## DNASE2, Deoxyribonuclease-2-alpha in Equus caballus

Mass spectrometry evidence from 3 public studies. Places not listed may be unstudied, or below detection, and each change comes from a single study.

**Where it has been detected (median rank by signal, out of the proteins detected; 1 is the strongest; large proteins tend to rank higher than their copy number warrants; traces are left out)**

- seminal plasma	#380 of 550 (1 study)
- myofibroblasts	#2000 of 3200 (1 study)
- superficial digital flexor tendon	#2400 of 4600 (1 study)
- deep digital flexor tendon	#2400 of 3900 (1 study)
- common digital extensor tendon	#2400 of 3800 (1 study)